## Atp11b (Phospholipid-transporting ATPase) in Rattus norvegicus

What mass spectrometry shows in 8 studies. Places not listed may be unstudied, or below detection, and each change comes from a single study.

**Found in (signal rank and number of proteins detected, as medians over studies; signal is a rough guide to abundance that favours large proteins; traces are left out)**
- cerebral cortex  no. 1200 of 3900 (1 study)
- NR8383 cells  no. 2200 of 6000 (1 study)
- INS-1E cells  no. 4000 of 10000 (1 study)
- R28 cells  no. 2800 of 4200 (1 study)
- heart  no. 4200 of 6700 (1 study)
- neurointermediate lobe of pituitary  no. 5300 of 7800 (1 study)

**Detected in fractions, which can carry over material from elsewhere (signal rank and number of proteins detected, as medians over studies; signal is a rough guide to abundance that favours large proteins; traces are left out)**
- L6 myoblasts, membranes  no. 1300 of 6200 (1 study)
- INS-1E cells, nucleus  no. 2100 of 9300 (1 study)

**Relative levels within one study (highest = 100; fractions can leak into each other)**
- fractions of INS-1E cells: nucleus 100, membranes 45, whole 35, cytoplasm 6

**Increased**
- membrane-enriched fraction of rat L6 myoblast cell line differentiated into myotubes; 3 days of differentiation vs undifferentiated myoblasts: 1.4x (n=3)
- membrane-enriched fraction of rat L6 myoblast cell line differentiated into myotubes; 7-day myotubes vs undifferentiated myoblasts: 1.5x (n=3)

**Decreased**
- primary cells from DMBA-induced mammary tumours of female Wistar rats, expanded in culture; 3D spheroid culture vs 2D monolayer culture: quantified only in 2D monolayer (n=5)

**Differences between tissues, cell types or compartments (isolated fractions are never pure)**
- Rattus norvegicus INS-1E cells; cytoplasm vs total lysate: 9.6x lower (n=3)
- Rattus norvegicus INS-1E cells; nucleus vs total lysate: 2.8x higher (n=3)